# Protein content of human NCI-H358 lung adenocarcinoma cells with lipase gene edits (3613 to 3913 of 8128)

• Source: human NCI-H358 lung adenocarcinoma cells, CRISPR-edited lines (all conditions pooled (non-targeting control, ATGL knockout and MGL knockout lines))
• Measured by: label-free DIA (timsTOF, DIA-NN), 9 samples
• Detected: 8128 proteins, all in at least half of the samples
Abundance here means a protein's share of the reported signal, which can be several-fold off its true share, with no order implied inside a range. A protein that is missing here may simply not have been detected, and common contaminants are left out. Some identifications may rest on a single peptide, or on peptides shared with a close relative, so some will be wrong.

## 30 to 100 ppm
AATF (Protein AATF); ABI2 (Abl interactor 2); ADGRG1 (Adhesion G-protein coupled receptor G1); ADH7 (All-trans-retinol dehydrogenase [NAD(+)] ADH7); ADPGK (ADP-dependent glucokinase); AFF4 (AF4/FMR2 family member 4); ALDH3A1 (Aldehyde dehydrogenase, dimeric NADP-preferring); ALDH5A1 (Succinate-semialdehyde dehydrogenase, mitochondrial); AMDHD2 (N-acetylglucosamine-6-phosphate deacetylase); AMFR (E3 ubiquitin-protein ligase AMFR); AMMECR1 (Nuclear protein AMMECR1); APOBEC3B (DNA dC->dU-editing enzyme APOBEC-3B); ARAF (Serine/threonine-protein kinase A-Raf); ARGLU1 (Arginine and glutamate-rich protein 1); ARHGAP27 (Rho GTPase-activating protein 27); ARL4C (ADP-ribosylation factor-like protein 4C); ARMC8 (Armadillo repeat-containing protein 8); ARMT1 (Damage-control phosphatase ARMT1); ARRB1 (Beta-arrestin-1); ATG4B (Cysteine protease ATG4B); ATP6AP1 (V-type proton ATPase subunit S1); ATP6V0A1 (V-type proton ATPase 116 kDa subunit a 1); ATP6V0C (V-type proton ATPase 16 kDa proteolipid subunit c).
ATRX (Transcriptional regulator ATRX); AVEN (Cell death regulator Aven); B3GAT3 (Galactosylgalactosylxylosylprotein 3-beta-glucuronosyltransferase 3); BAG5 (BAG family molecular chaperone regulator 5); BCKDHA (2-oxoisovalerate dehydrogenase subunit alpha, mitochondrial); BCL2L1 (Bcl-2-like protein 1); BCL7B (B-cell CLL/lymphoma 7 protein family member B); BICD2 (Protein bicaudal D homolog 2); BIRC6 (Dual E2 ubiquitin-conjugating enzyme/E3 ubiquitin-protein ligase BIRC6); BRD3 (Bromodomain-containing protein 3); BUD13 (BUD13 homolog); C1orf52 (UPF0690 protein C1orf52); C4A (Complement C4-A); CACNA1B (Voltage-dependent N-type calcium channel subunit alpha-1B); CAVIN2 (Caveolae-associated protein 2); CBL (E3 ubiquitin-protein ligase CBL); CCDC51 (Mitochondrial potassium channel); CCDC93 (Coiled-coil domain-containing protein 93); CDC42SE2 (CDC42 small effector protein 2); CDK17 (Cyclin-dependent kinase 17); CDKAL1 (Threonylcarbamoyladenosine tRNA methylthiotransferase); CDKN2AIPNL (CDKN2AIP N-terminal-like protein); CDS2 (Phosphatidate cytidylyltransferase 2).
CENPB (Major centromere autoantigen B); CHAC2 (Glutathione-specific gamma-glutamylcyclotransferase 2); CIP2A (Protein CIP2A); CLPP (ATP-dependent Clp protease proteolytic subunit, mitochondrial); CLSPN (Claspin); CMSS1 (Protein CMSS1); CNOT2 (CCR4-NOT transcription complex subunit 2); CNPY3 (Protein canopy homolog 3); COMMD6 (COMM domain-containing protein 6); COX6A1 (Cytochrome c oxidase subunit 6A1, mitochondrial); CPPED1 (Serine/threonine-protein phosphatase CPPED1); CPT1A (Carnitine O-palmitoyltransferase 1, liver isoform); CRIPT (Cysteine-rich PDZ-binding protein); CYLD (Ubiquitin carboxyl-terminal hydrolase CYLD); D2HGDH (D-2-hydroxyglutarate dehydrogenase, mitochondrial); DDRGK1 (DDRGK domain-containing protein 1); DDX31 (ATP-dependent DNA helicase DDX31); DDX52 (Probable ATP-dependent RNA helicase DDX52); DESI1 (Desumoylating isopeptidase 1); DHPS (Deoxyhypusine synthase); DHX29 (ATP-dependent RNA helicase DHX29); DHX33 (ATP-dependent RNA helicase DHX33); DIAPH2 (Protein diaphanous homolog 2).
DNAAF10 (Dynein axonemal assembly factor 10); DNAJC10 (DnaJ homolog subfamily C member 10); DPH5 (Diphthine methyl ester synthase); DST (Dystonin); EIF1AY (Eukaryotic translation initiation factor 1A, Y-chromosomal); ELF1 (ETS-related transcription factor Elf-1); EML3 (Echinoderm microtubule-associated protein-like 3); EPN2 (Epsin-2); ERBIN (Erbin); ERCC2 (General transcription and DNA repair factor IIH helicase subunit XPD); ERI1 (3'-5' exoribonuclease 1); EVA1A (Protein eva-1 homolog A); FAAH (Fatty-acid amide hydrolase 1); FAM241A (Uncharacterized protein FAM241A); FBXL8 (F-box/LRR-repeat protein 8); FOXK2 (Forkhead box protein K2); FUCA2 (Plasma alpha-L-fucosidase); FZD6 (Frizzled-6); GALNT3 (Polypeptide N-acetylgalactosaminyltransferase 3); GATD3 (Glutamine amidotransferase-like class 1 domain-containing protein 3, mitochondrial); GET4 (Golgi to ER traffic protein 4 homolog); GID8 (Glucose-induced degradation protein 8 homolog); GLA (Alpha-galactosidase A).
GNE (Bifunctional UDP-N-acetylglucosamine 2-epimerase/N-acetylmannosamine kinase); GNL3L (Guanine nucleotide-binding protein-like 3-like protein); GOPC (Golgi-associated PDZ and coiled-coil motif-containing protein); GPHN (Gephyrin); GPN1 (GPN-loop GTPase 1); GPR89A/GPR89B (Golgi pH regulator A); GPS2 (G protein pathway suppressor 2); GSTCD (Glutathione S-transferase C-terminal domain-containing protein); GTF2F1 (General transcription factor IIF subunit 1); GTF2F2 (General transcription factor IIF subunit 2); GUK1 (Guanylate kinase); GYS1 (Glycogen [starch] synthase, muscle); HDAC6 (Protein deacetylase HDAC6); HDAC8 (Histone deacetylase 8); HERC5 (E3 ISG15--protein ligase HERC5); HOOK3 (Protein Hook homolog 3); HPF1 (Histone PARylation factor 1); ICAM1 (Intercellular adhesion molecule 1); IFI35 (Interferon-induced 35 kDa protein); IFI44 (Interferon-induced protein 44); IFIT1 (Antiviral innate immune response effector IFIT1); INTS11 (Integrator complex subunit 11); INTS9 (Integrator complex subunit 9).
ISY1 (Pre-mRNA-splicing factor ISY1 homolog); ITM2C (Integral membrane protein 2C); KDM5B (Lysine-specific demethylase 5B); KEAP1 (Kelch-like ECH-associated protein 1); KIAA1143 (Uncharacterized protein KIAA1143); KIAA1671 (Uncharacterized protein KIAA1671); KIF15 (Kinesin-like protein KIF15); KLF4 (Krueppel-like factor 4); LARP4B (La-related protein 4B); LARS2 (Leucine--tRNA ligase, mitochondrial); LEMD3 (Inner nuclear membrane protein Man1); LRRC41 (Leucine-rich repeat-containing protein 41); LYRM7 (Complex III assembly factor LYRM7); MAB21L4 (Protein mab-21-like 4); MAD1L1 (Mitotic spindle assembly checkpoint protein MAD1); MAP1B (Microtubule-associated protein 1B); MAP1S (Microtubule-associated protein 1S); MAP2 (Microtubule-associated protein 2); MBOAT7 (Membrane-bound acylglycerophosphatidylinositol O-acyltransferase MBOAT7); MCCC1 (Methylcrotonoyl-CoA carboxylase subunit alpha, mitochondrial); MDK (Midkine); MEAF6 (Chromatin modification-related protein MEAF6); MECR (Enoyl-[acyl-carrier-protein] reductase, mitochondrial).
MED1 (Mediator of RNA polymerase II transcription subunit 1); MED14 (Mediator of RNA polymerase II transcription subunit 14); MED23 (Mediator of RNA polymerase II transcription subunit 23); METTL14 (N(6)-adenosine-methyltransferase non-catalytic subunit METTL14); MIA3 (Transport and Golgi organization protein 1 homolog); MIS12 (Protein MIS12 homolog); MMTAG2 (Multiple myeloma tumor-associated protein 2); MOCS2 (Molybdopterin synthase sulfur carrier subunit); MRFAP1 (MORF4 family-associated protein 1); MRM1 (rRNA methyltransferase 1, mitochondrial); MRPL49 (Large ribosomal subunit protein mL49); MST1R (Macrophage-stimulating protein receptor); MSTO1 (Protein misato homolog 1); MTCL1 (Microtubule cross-linking factor 1); MTMR3 (Phosphatidylinositol-3,5-bisphosphate 3-phosphatase MTMR3); MTX3 (Metaxin-3); MYO19 (Unconventional myosin-XIX); NAA30 (N-alpha-acetyltransferase 30); NCKIPSD (NCK-interacting protein with SH3 domain); NDC80 (Kinetochore protein NDC80 homolog); NDUFA12 (NADH dehydrogenase [ubiquinone] 1 alpha subcomplex subunit 12); NDUFA6 (NADH dehydrogenase [ubiquinone] 1 alpha subcomplex subunit 6); NDUFAF4 (NADH dehydrogenase [ubiquinone] 1 alpha subcomplex assembly factor 4).
NEK6 (Serine/threonine-protein kinase Nek6); NES (Nestin); NFS1 (Cysteine desulfurase); NIPSNAP3A (Protein NipSnap homolog 3A); NISCH (Nischarin); NR2F6 (Nuclear receptor subfamily 2 group F member 6); NSMAF (Protein FAN); NUP37 (Nucleoporin Nup37); ORC6 (Origin recognition complex subunit 6); OXSM (3-oxoacyl-[acyl-carrier-protein] synthase, mitochondrial); PAIP2 (Polyadenylate-binding protein-interacting protein 2); PAM16 (Mitochondrial import inner membrane translocase subunit TIM16); PATZ1 (POZ-, AT hook-, and zinc finger-containing protein 1); PAWR (PRKC apoptosis WT1 regulator protein); PCM1 (Pericentriolar material 1 protein); PEA15 (Astrocytic phosphoprotein PEA-15); PHF14 (PHD finger protein 14); PHF8 (Histone lysine demethylase PHF8); PHIP (PH-interacting protein); PIR (Pirin); PKHD1L1 (Fibrocystin-L); PLAA (Phospholipase A-2-activating protein); PNKD (Probable thioesterase PNKD).
POLR2G (DNA-directed RNA polymerase II subunit RPB7); POM121C (Nuclear envelope pore membrane protein POM 121C); POMP (Proteasome maturation protein); PPP1R21 (Protein phosphatase 1 regulatory subunit 21); PPP3R1 (Calcineurin subunit B type 1); PRCP (Lysosomal Pro-X carboxypeptidase); PRIM2 (DNA primase large subunit); PRKCI (Protein kinase C iota type); PRMT3 (Protein arginine N-methyltransferase 3); PTPN12 (Tyrosine-protein phosphatase non-receptor type 12); PTRH2 (Peptidyl-tRNA hydrolase 2, mitochondrial); Q6ZSR9 (Uncharacterized protein FLJ45252); QPCTL (Glutaminyl-peptide cyclotransferase-like protein); RAB12 (Ras-related protein Rab-12); RAB38 (Ras-related protein Rab-38); RAB3GAP1 (Rab3 GTPase-activating protein catalytic subunit); RABAC1 (Prenylated Rab acceptor protein 1); RAD51C (DNA repair protein RAD51 homolog 3); RASAL2 (Ras GTPase-activating protein nGAP); RBFOX2 (RNA binding protein fox-1 homolog 2); RBM34 (RNA-binding protein 34); RDH14 (Retinol dehydrogenase 14); RECQL4 (ATP-dependent DNA helicase Q4).
RGPD3/RGPD4 (RanBP2-like and GRIP domain-containing protein 3); RHOG (Rho-related GTP-binding protein RhoG); RNF40 (E3 ubiquitin-protein ligase BRE1B); RPIA (Ribose-5-phosphate isomerase); RPP21 (Ribonuclease P protein subunit p21); RRAS2 (Ras-related protein R-Ras2); RUNX2 (Runt-related transcription factor 2); RXRA (Retinoic acid receptor RXR-alpha); SAP25 (Histone deacetylase complex subunit SAP25); SCAF1 (Splicing factor, arginine/serine-rich 19); SCAMP4 (Secretory carrier-associated membrane protein 4); SCLY (Selenocysteine lyase); SEC63 (Translocation protein SEC63 homolog); SEMA4C (Semaphorin-4C); SEPSECS (O-phosphoseryl-tRNA(Sec) selenium transferase); SEPTIN6 (Septin-6); SFSWAP (Splicing factor, suppressor of white-apricot homolog); SHC1 (SHC-transforming protein 1); SKP2 (S-phase kinase-associated protein 2); SLAIN2 (SLAIN motif-containing protein 2); SLC12A4 (Solute carrier family 12 member 4); SLC30A7 (Zinc transporter 7); SMG8 (Nonsense-mediated mRNA decay factor SMG8).
SNAPC4 (snRNA-activating protein complex subunit 4); SNAPIN (SNARE-associated protein Snapin); SPANXB1 (Sperm protein associated with the nucleus on the X chromosome B1); SPRYD4 (SPRY domain-containing protein 4); STARD10 (START domain-containing protein 10); STAU2 (Double-stranded RNA-binding protein Staufen homolog 2); SUN2 (SUN domain-containing protein 2); SURF6 (Surfeit locus protein 6); SWAP70 (Switch-associated protein 70); TACC1 (Transforming acidic coiled-coil-containing protein 1); TADA2B (Transcriptional adapter 2-beta); TAF7 (Transcription initiation factor TFIID subunit 7); TANC1 (Protein TANC1); TASOR (Protein TASOR); TBK1 (Serine/threonine-protein kinase TBK1); TCEAL4 (Transcription elongation factor A protein-like 4); THUMPD1 (THUMP domain-containing protein 1); TIMM10 (Mitochondrial import inner membrane translocase subunit Tim10); TIMM29 (Mitochondrial import inner membrane translocase subunit Tim29); TM9SF1 (Transmembrane 9 superfamily member 1); TMED3 (Transmembrane emp24 domain-containing protein 3); TMEM165 (Putative divalent cation/proton antiporter TMEM165); TMEM263 (Transmembrane protein 263).
TMEM30A (Cell cycle control protein 50A); TMT1A (Thiol S-methyltransferase TMT1A); TNS4 (Tensin-4); TP53BP2 (Apoptosis-stimulating of p53 protein 2); TRAF3IP1 (TRAF3-interacting protein 1); TRAPPC2L (Trafficking protein particle complex subunit 2-like protein); TRIM24 (Transcription intermediary factor 1-alpha); TRIM65 (E3 ubiquitin-protein ligase TRIM65); TRIP6 (Thyroid receptor-interacting protein 6); TRMT1 (tRNA (guanine(26)-N(2))-dimethyltransferase); TTC27 (Tetratricopeptide repeat protein 27); TTC5 (Tetratricopeptide repeat protein 5); TTC9 (Tetratricopeptide repeat protein 9A); TUBB2A (Tubulin beta-2A chain); TXN2 (Thioredoxin, mitochondrial); TXNDC15 (Thioredoxin domain-containing protein 15); TXNIP (Thioredoxin-interacting protein); TYW5 (tRNA wybutosine-synthesizing protein 5); UBA5 (Ubiquitin-like modifier-activating enzyme 5); UBE3C (Ubiquitin-protein ligase E3C); UBE4B (Ubiquitin conjugation factor E4 B); UCKL1 (Uridine-cytidine kinase-like 1); UGT8 (2-hydroxyacylsphingosine 1-beta-galactosyltransferase).
ULBP2 (UL16-binding protein 2); URB1 (Nucleolar pre-ribosomal-associated protein 1); URB2 (Unhealthy ribosome biogenesis protein 2 homolog); USP19 (Ubiquitin carboxyl-terminal hydrolase 19); USP46 (Ubiquitin carboxyl-terminal hydrolase 46); UTP23 (rRNA-processing protein UTP23 homolog); UTP6 (U3 small nucleolar RNA-associated protein 6 homolog); VPS28 (Vacuolar protein sorting-associated protein 28 homolog); VRK3 (Serine/threonine-protein kinase VRK3); WASHC5 (WASH complex subunit 5); WDR45B (WD repeat domain phosphoinositide-interacting protein 3); WDR46 (WD repeat-containing protein 46); WDR54 (WD repeat-containing protein 54); WFS1 (Wolframin); WIZ (Protein Wiz); XPNPEP1 (Xaa-Pro aminopeptidase 1); YIPF5 (Protein YIPF5); YTHDF1 (YTH domain-containing family protein 1); ZC3H7B (Zinc finger CCCH domain-containing protein 7B); ZFAND5 (AN1-type zinc finger protein 5); ZKSCAN8 (Zinc finger protein with KRAB and SCAN domains 8); ZMYM2 (Zinc finger MYM-type protein 2); ZMYM3 (Zinc finger MYM-type protein 3).
ZNF512 (Zinc finger protein 512); ZNF595 (Zinc finger protein 595).